## Proteins in a 0.4% NP40 lysate of human K562 cells [1-434 of 5208]

K562 is a human chronic myeloid leukaemia cell line that grows in suspension. Cells were broken open by repeated freeze-thawing in PBS with protease inhibitors and 0.4% NP40, a mild non-ionic detergent that helps bring membrane proteins into solution, and the supernatant left after high-speed centrifugation was analysed. This lysate was not heated; it is the detergent-extracted starting material for thermal proteome profiling.

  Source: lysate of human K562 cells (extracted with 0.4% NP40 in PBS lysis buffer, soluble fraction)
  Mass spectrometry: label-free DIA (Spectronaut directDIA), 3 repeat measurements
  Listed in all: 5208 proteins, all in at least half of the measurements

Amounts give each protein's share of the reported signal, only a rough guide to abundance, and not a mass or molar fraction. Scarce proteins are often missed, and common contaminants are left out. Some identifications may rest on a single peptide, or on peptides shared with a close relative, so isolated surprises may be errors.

1. EEF1A1 [P68104]  3.2%
2. TUBA1B [P68363]  1.5%
3. HSP90AB1 [P08238]  1.3%
4. ACTG1 [P63261]  1.2%
5. TUBB4B [P68371]  0.95%
6. GAPDH [P04406]  0.72%
7. ENO1 [P06733]  0.63%
8. HSPA8 [P11142]  0.54%
9. LDHA [P00338]  0.52%
10. YWHAB [P31946]  0.5%
11. TRAP1 [Q12931]  0.49%
12. PRDX6 [P30041]  0.49%
13. PRDX1 [Q06830]  0.49%
14. HSP90AA1 [P07900]  0.47%
15. HSPA1A/HSPA1B [P0DMV8]  0.47%
16. NME2 [P22392]  0.44%
17. PPIA [P62937]  0.42%
18. MDH2 [P40926]  0.42%
19. GSTP1 [P09211]  0.4%
20. LDHB [P07195]  0.39%
21. SLC25A5 [P05141]  0.35%
22. RAN [P62826]  0.34%
23. ALDOA [P04075]  0.33%
24. EEF2 [P13639]  0.33%
25. NPM1 [P06748]  0.32%
26. ANXA1 [P04083]  0.32%
27. RPS27A [P62979]  0.32%
28. VIM [P08670]  0.31%
29. ATP5F1B [P06576]  0.31%
30. CFL1 [P23528]  0.3%
31. ATP5F1A [P25705]  0.3%
32. RDX [P35241]  0.29%
33. STMN1 [P16949]  0.29%
34. FAU [P62861]  0.28%
35. RANBP1 [P43487]  0.28%
36. HSPD1 [P10809]  0.28%
37. RPS18 [P62269]  0.28%
38. SET [Q01105]  0.28%
39. TUBB [P07437]  0.28%
40. NCL [P19338]  0.26%
41. ENO2 [P09104]  0.26%
42. CCT8 [P50990]  0.26%
43. PA2G4 [Q9UQ80]  0.26%
44. MDH1 [P40925]  0.25%
45. YWHAZ [P63104]  0.25%
46. CALR [P27797]  0.24%
47. RPS16 [P62249]  0.24%
48. PKM [P14618]  0.24%
49. TUBB2A [Q13885]  0.23%
50. HSPE1 [P61604]  0.22%
51. CLIC1 [O00299]  0.22%
52. RPS14 [P62263]  0.22%
53. HSP90B1 [P14625]  0.22%
54. AHCY [P23526]  0.22%
55. TPI1 [P60174]  0.22%
56. PDIA6 [Q15084]  0.22%
57. RPS3 [P23396]  0.21%
58. FSCN1 [Q16658]  0.21%
59. PFN1 [P07737]  0.21%
60. LCP1 [P13796]  0.2%
61. NME1 [P15531]  0.2%
62. ITGAE [P38570]  0.2%
63. HSP90AB2P [Q58FF8]  0.2%
64. RACK1 [P63244]  0.19%
65. HSPA5 [P11021]  0.19%
66. CALM1/CALM2/CALM3 [P0DP23]  0.19%
67. CCT3 [P49368]  0.19%
68. HNRNPK [P61978]  0.19%
69. MIF [P14174]  0.19%
70. RPS19 [P39019]  0.19%
71. CCT2 [P78371]  0.18%
72. CKB [P12277]  0.18%
73. RPL13A [P40429]  0.18%
74. RPL23A [P62750]  0.18%
75. RPS25 [P62851]  0.18%
76. RPS6 [P62753]  0.18%
77. YWHAQ [P27348]  0.18%
78. RPL29 [P47914]  0.18%
79. RPL6 [Q02878]  0.17%
80. PAICS [P22234]  0.17%
81. PSAP [P07602]  0.17%
82. EIF5A [P63241]  0.17%
83. RPL7 [P18124]  0.17%
84. TCP1 [P17987]  0.17%
85. RPL15 [P61313]  0.17%
86. VCP [P55072]  0.17%
87. TMSB4X [P62328]  0.17%
88. RPL23 [P62829]  0.17%
89. BLVRB [P30043]  0.17%
90. PPIB [P23284]  0.17%
91. HNRNPA1 [P09651]  0.17%
92. GSTO1 [P78417]  0.17%
93. YWHAE [P62258]  0.17%
94. HSPA9 [P38646]  0.17%
95. RPS8 [P62241]  0.16%
96. RPL7A [P62424]  0.16%
97. HNRNPD [Q14103]  0.16%
98. CANX [P27824]  0.16%
99. UBE2L3 [P68036]  0.16%
100. CCT6A [P40227]  0.16%
101. RPS3A [P61247]  0.16%
102. PDIA3 [P30101]  0.16%
103. GPI [P06744]  0.16%
104. CCT7 [Q99832]  0.16%
105. RPS9 [P46781]  0.16%
106. GANAB [Q14697]  0.16%
107. SSB [P05455]  0.16%
108. RPL18 [Q07020]  0.15%
109. TPM3 [P06753]  0.15%
110. STMN2 [Q93045]  0.15%
111. RPL27A [P46776]  0.15%
112. ANP32B [Q92688]  0.15%
113. RPLP2 [P05387]  0.15%
114. APRT [P07741]  0.15%
115. RPSA [P08865]  0.15%
116. UBE2V1 [Q13404]  0.15%
117. ANP32A [P39687]  0.15%
118. PRDX2 [P32119]  0.15%
119. TALDO1 [P37837]  0.15%
120. CACYBP [Q9HB71]  0.15%
121. HSPB1 [P04792]  0.15%
122. RPL35 [P42766]  0.15%
123. RPL35A [P18077]  0.15%
124. YWHAG [P61981]  0.15%
125. TXN [P10599]  0.14%
126. GDI2 [P50395]  0.14%
127. RPS12 [P25398]  0.14%
128. UBE2N [P61088]  0.14%
129. PRKCSH [P14314]  0.14%
130. MAPK1 [P28482]  0.14%
131. ANXA5 [P08758]  0.14%
132. HNRNPA2B1 [P22626]  0.14%
133. EEF1G [P26641]  0.14%
134. PTMA [P06454]  0.14%
135. RPS4X [P62701]  0.14%
136. RPS28 [P62857]  0.14%
137. RPS2 [P15880]  0.14%
138. TUFM [P49411]  0.14%
139. EFTUD2 [Q15029]  0.13%
140. RPS13 [P62277]  0.13%
141. SUB1 [P53999]  0.13%
142. PGK1 [P00558]  0.13%
143. OAT [P04181]  0.13%
144. PGAM1 [P18669]  0.13%
145. KRT8 [P05787]  0.13%
146. PSMA5 [P28066]  0.13%
147. HADHB [P55084]  0.12%
148. PEBP1 [P30086]  0.12%
149. NASP [P49321]  0.12%
150. YARS1 [P54577]  0.12%
151. MSN [P26038]  0.12%
152. RPL17 [P18621]  0.12%
153. TAGLN2 [P37802]  0.12%
154. PHB1 [P35232]  0.12%
155. EIF4A1 [P60842]  0.12%
156. TUBB2B [Q9BVA1]  0.12%
157. PDIA4 [P13667]  0.12%
158. PTGES3 [Q15185]  0.12%
159. RPS20 [P60866]  0.12%
160. NUDC [Q9Y266]  0.12%
161. ACTA2/ACTG2 [P62736]  0.12%
162. RPL36 [Q9Y3U8]  0.12%
163. SOD1 [P00441]  0.11%
164. RPS7 [P62081]  0.11%
165. RPL10A [P62906]  0.11%
166. CCT5 [P48643]  0.11%
167. CS [O75390]  0.11%
168. RPL12 [P30050]  0.11%
169. PARK7 [Q99497]  0.11%
170. ASNS [P08243]  0.11%
171. EEF1D [P29692]  0.11%
172. CCT4 [P50991]  0.11%
173. PGD [P52209]  0.11%
174. ERP29 [P30040]  0.11%
175. RPS11 [P62280]  0.11%
176. TKT [P29401]  0.11%
177. PCBP2 [Q15366]  0.11%
178. RPL27 [P61353]  0.11%
179. ACTB [P60709]  0.11%
180. ETFB [P38117]  0.11%
181. CLTA [P09496]  0.1%
182. H1-3 [P16402]  0.1%
183. RPL4 [P36578]  0.1%
184. DARS1 [P14868]  0.1%
185. EEF1B2 [P24534]  0.1%
186. UBA1 [P22314]  0.099%
187. STIP1 [P31948]  0.099%
188. RPL28 [P46779]  0.099%
189. RAB1B [Q9H0U4]  0.099%
190. RPL22 [P35268]  0.098%
191. P4HB [P07237]  0.097%
192. GOT2 [P00505]  0.096%
193. RPL30 [P62888]  0.095%
194. RPL13 [P26373]  0.095%
195. SERBP1 [Q8NC51]  0.095%
196. ATP5MG [O75964]  0.094%
197. RPLP0 [P05388]  0.094%
198. RPL11 [P62913]  0.094%
199. HNRNPU [Q00839]  0.093%
200. ALDH1A1 [P00352]  0.092%
201. IMPDH2 [P12268]  0.092%
202. AARS1 [P49588]  0.092%
203. RPL5 [P46777]  0.092%
204. RHOA [P61586]  0.091%
205. KHSRP [Q92945]  0.091%
206. PRKDC [P78527]  0.091%
207. ANXA2 [P07355]  0.09%
208. RPS15A [P62244]  0.09%
209. GLO1 [Q04760]  0.089%
210. GART [P22102]  0.089%
211. ARF3/ARF1 [P61204]  0.088%
212. ACLY [P53396]  0.087%
213. LRPPRC [P42704]  0.087%
214. RPS21 [P63220]  0.087%
215. RPL26 [P61254]  0.087%
216. PCBP1 [Q15365]  0.086%
217. OLA1 [Q9NTK5]  0.086%
218. VDAC2 [P45880]  0.086%
219. CYCS [P99999]  0.085%
220. RPL36A [P83881]  0.085%
221. FH [P07954]  0.085%
222. EIF4H [Q15056]  0.083%
223. XRCC6 [P12956]  0.083%
224. VCL [P18206]  0.082%
225. PNP [P00491]  0.082%
226. PSMD11 [O00231]  0.082%
227. RPL14 [P50914]  0.082%
228. RPL10 [P27635]  0.082%
229. NFATC4 [Q14934]  0.082%
230. RPL9 [P32969]  0.081%
231. ATIC [P31939]  0.081%
232. LRRC59 [Q96AG4]  0.081%
233. HSPA4 [P34932]  0.081%
234. PSMA7 [O14818]  0.081%
235. IFITM1 [P13164]  0.08%
236. RPL19 [P84098]  0.08%
237. PSMB1 [P20618]  0.079%
238. PSMA1 [P25786]  0.079%
239. DLAT [P10515]  0.079%
240. HNRNPM [P52272]  0.079%
241. ATP5F1C [P36542]  0.079%
242. PRDX3 [P30048]  0.078%
243. YBX1 [P67809]  0.078%
244. HMGB2 [P26583]  0.078%
245. HTATSF1 [O43719]  0.078%
246. PCNA [P12004]  0.077%
247. RPS10 [P46783]  0.077%
248. UBE2K [P61086]  0.077%
249. ARF5 [P84085]  0.076%
250. HADHA [P40939]  0.076%
251. SARS1 [P49591]  0.076%
252. TBCA [O75347]  0.076%
253. PHB2 [Q99623]  0.076%
254. HMGB1 [P09429]  0.076%
255. VAPA [Q9P0L0]  0.075%
256. TUBB3 [Q13509]  0.075%
257. NARS1 [O43776]  0.075%
258. NAP1L1 [P55209]  0.075%
259. VDAC1 [P21796]  0.074%
260. SYNCRIP [O60506]  0.074%
261. C1QBP [Q07021]  0.074%
262. PSMA4 [P25789]  0.074%
263. ARHGDIA [P52565]  0.073%
264. RPS26 [P62854]  0.073%
265. WARS1 [P23381]  0.072%
266. HDGF [P51858]  0.072%
267. DDX3X [O00571]  0.072%
268. VAPB [O95292]  0.072%
269. SFPQ [P23246]  0.072%
270. LAMP2 [P13473]  0.071%
271. RPL18A [Q02543]  0.071%
272. HYOU1 [Q9Y4L1]  0.071%
273. MTHFD1 [P11586]  0.071%
274. G6PD [P11413]  0.071%
275. ERP44 [Q9BS26]  0.07%
276. ACAT1 [P24752]  0.07%
277. ISYNA1 [Q9NPH2]  0.07%
278. VARS1 [P26640]  0.069%
279. SLC25A3 [Q00325]  0.069%
280. PABPC1 [P11940]  0.069%
281. NACA [E9PAV3]  0.069%
282. RPL3 [P39023]  0.069%
283. UQCRC1 [P31930]  0.068%
284. PSMC3 [P17980]  0.068%
285. CLTC [Q00610]  0.068%
286. RUVBL2 [Q9Y230]  0.068%
287. PHGDH [O43175]  0.068%
288. PSMB7 [Q99436]  0.067%
289. SNRPD2 [P62316]  0.067%
290. RAB7A [P51149]  0.067%
291. UBE2V2 [Q15819]  0.067%
292. SHMT2 [P34897]  0.067%
293. NAP1L4 [Q99733]  0.067%
294. SERPINB6 [P35237]  0.066%
295. YWHAH [Q04917]  0.066%
296. ST13 [P50502]  0.066%
297. S100A11 [P31949]  0.066%
298. DDX39A [O00148]  0.066%
299. TRAV4 [A0A0B4J268]  0.066%
300. PSMD13 [Q9UNM6]  0.066%
301. RPS5 [P46782]  0.066%
302. COX4I1 [P13073]  0.066%
303. FASN [P49327]  0.066%
304. DRG1 [Q9Y295]  0.065%
305. BCAP31 [P51572]  0.065%
306. ACTA1 [P68133]  0.065%
307. NANS [Q9NR45]  0.065%
308. ACP1 [P24666]  0.065%
309. GMPS [P49915]  0.065%
310. DLD [P09622]  0.064%
311. RPL31 [P62899]  0.064%
312. LMAN2 [Q12907]  0.064%
313. CAPN1 [P07384]  0.064%
314. RPLP1 [P05386]  0.064%
315. ILF3 [Q12906]  0.063%
316. IARS1 [P41252]  0.063%
317. ADH5 [P11766]  0.063%
318. EIF2S1 [P05198]  0.063%
319. DDT [P30046]  0.063%
320. CMPK1 [P30085]  0.063%
321. PSME1 [Q06323]  0.063%
322. RPN1 [P04843]  0.062%
323. DDX17 [Q92841]  0.062%
324. FEN1 [P39748]  0.062%
325. RPL24 [P83731]  0.062%
326. GARS1 [P41250]  0.062%
327. FLNA [P21333]  0.062%
328. KPNB1 [Q14974]  0.06%
329. H1-4 [P10412]  0.06%
330. VAT1 [Q99536]  0.06%
331. COPB1 [P53618]  0.06%
332. HEXB [P07686]  0.059%
333. GLRX3 [O76003]  0.059%
334. TMPO [P42166]  0.059%
335. RAC2 [P15153]  0.059%
336. SND1 [Q7KZF4]  0.059%
337. PSMD5 [Q16401]  0.059%
338. COMT [P21964]  0.059%
339. CRKL [P46109]  0.058%
340. SYNE1 [Q8NF91]  0.058%
341. DDX21 [Q9NR30]  0.058%
342. UBE2I [P63279]  0.058%
343. TRIM28 [Q13263]  0.057%
344. LASP1 [Q14847]  0.057%
345. DHX9 [Q08211]  0.057%
346. CMBL [Q96DG6]  0.057%
347. PCMT1 [P22061]  0.057%
348. PRDX5 [P30044]  0.057%
349. H1-2 [P16403]  0.057%
350. ATP5ME [P56385]  0.057%
351. ECH1 [Q13011]  0.057%
352. PRMT5 [O14744]  0.057%
353. CDC37 [Q16543]  0.057%
354. H2BC12/H2BC12L/H2BC5/… [O60814]  0.057%
355. MYL12B/MYL12A [O14950]  0.057%
356. PPA1 [Q15181]  0.056%
357. RPL32 [P62910]  0.055%
358. RAP1B [P61224]  0.055%
359. AK2 [P54819]  0.055%
360. RPL8 [P62917]  0.055%
361. CDK1 [P06493]  0.055%
362. PSAT1 [Q9Y617]  0.055%
363. LAP3 [P28838]  0.055%
364. CALU [O43852]  0.054%
365. CSE1L [P55060]  0.054%
366. GGCT [O75223]  0.054%
367. FUBP1 [Q96AE4]  0.054%
368. CAP1 [Q01518]  0.054%
369. ACADM [P11310]  0.054%
370. FKBP4 [Q02790]  0.054%
371. COPA [P53621]  0.054%
372. DDX5 [P17844]  0.054%
373. EZR [P15311]  0.054%
374. ACTN1 [P12814]  0.054%
375. PSMA6 [P60900]  0.053%
376. NAA15 [Q9BXJ9]  0.053%
377. SRM [P19623]  0.052%
378. PDHA1 [P08559]  0.052%
379. UQCRFS1 [P47985]  0.052%
380. FKBP5 [Q13451]  0.052%
381. TPM4 [P67936]  0.052%
382. LSM3 [P62310]  0.052%
383. TUBAL3 [A6NHL2]  0.052%
384. TFRC [P02786]  0.052%
385. EPRS1 [P07814]  0.051%
386. RCC2 [Q9P258]  0.051%
387. ETF1 [P62495]  0.051%
388. AKR1A1 [P14550]  0.051%
389. AP2B1 [P63010]  0.051%
390. ETFA [P13804]  0.05%
391. TARS1 [P26639]  0.05%
392. PSMC5 [P62195]  0.05%
393. DDB1 [Q16531]  0.05%
394. HSP90AB4P [Q58FF6]  0.05%
395. HNRNPH1 [P31943]  0.049%
396. HNRNPA3 [P51991]  0.049%
397. EIF3B [P55884]  0.049%
398. DYNC1H1 [Q14204]  0.049%
399. RPS27L [Q71UM5]  0.049%
400. ATP1A1 [P05023]  0.049%
401. IGF2BP1 [Q9NZI8]  0.049%
402. RPS27 [P42677]  0.048%
403. EIF2S3 [P41091]  0.048%
404. PRDX4 [Q13162]  0.048%
405. APOL2 [Q9BQE5]  0.048%
406. SERPINB1 [P30740]  0.048%
407. CAPNS1 [P04632]  0.048%
408. GOLGA3 [Q08378]  0.047%
409. MCM2 [P49736]  0.047%
410. RAB5C [P51148]  0.047%
411. CLNS1A [P54105]  0.047%
412. ACTR2 [P61160]  0.047%
413. CAT [P04040]  0.047%
414. HSPA1L [P34931]  0.047%
415. DAD1 [P61803]  0.046%
416. PDCD6IP [Q8WUM4]  0.046%
417. EIF4G1 [Q04637]  0.046%
418. RPL38 [P63173]  0.046%
419. UBA2 [Q9UBT2]  0.046%
420. EIF5 [P55010]  0.046%
421. SRSF2 [Q01130]  0.046%
422. RTN4 [Q9NQC3]  0.046%
423. RAD23B [P54727]  0.046%
424. RBBP4 [Q09028]  0.046%
425. EIF5B [O60841]  0.045%
426. LGALS1 [P09382]  0.045%
427. DNPH1 [O43598]  0.045%
428. MCM3 [P25205]  0.045%
429. KARS1 [Q15046]  0.045%
430. HPRT1 [P00492]  0.045%
431. ATP5PD [O75947]  0.044%
432. EIF3C [Q99613]  0.044%
433. CAPZA1 [P52907]  0.044%
434. ATP5PO [P48047]  0.044%

The most abundant proteins are the familiar bulk of a proliferating cell: translation elongation factors, tubulins and actin, the HSP90 and HSP70 chaperones, and glycolytic enzymes such as GAPDH, alpha-enolase, LDHA and aldolase. Mitochondrial proteins, including the ATP synthase F1 alpha and beta subunits and the ADP/ATP translocase SLC25A5, also rank highly.